**ubiE Ubiquinone/menaquinone biosynthesis C-methyltransferase UbiE, Pseudomonas aeruginosa**

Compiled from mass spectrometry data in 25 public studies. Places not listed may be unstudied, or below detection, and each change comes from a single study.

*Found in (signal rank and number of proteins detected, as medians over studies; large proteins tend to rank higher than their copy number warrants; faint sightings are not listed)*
- cultured cells (Pseudomonas aeruginosa with Pseudomonas phage WCHPA-P1) | no. 270 of 3400 (1 study)
- cultured cells | no. 400 of 2600 (20 studies, middle half 340 to 480)
- cultured cells (Pseudomonas aeruginosa with Pseudomonas phage phiKZ) | no. 670 of 3000 (2 studies, 490 to 850)
- intracellular in epithelial cells (Pseudomonas aeruginosa with Homo sapiens) | no. 1100 of 4200 (1 study)

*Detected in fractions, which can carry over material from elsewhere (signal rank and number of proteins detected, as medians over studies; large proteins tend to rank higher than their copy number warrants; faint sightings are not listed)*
- cultured cells, extracellular vesicles | no. 150 of 1800 (1 study)
- cultured cells, membranes | no. 240 of 3600 (1 study)
- cultured cells, soluble fraction | no. 400 of 2200 (1 study)

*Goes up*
- Pseudomonas aeruginosa clinical isolate LESB58 grown in cation-adjusted Mueller-Hinton broth; carbenicillin (4 h) vs untreated 4 h control: 1.6-fold (n=4)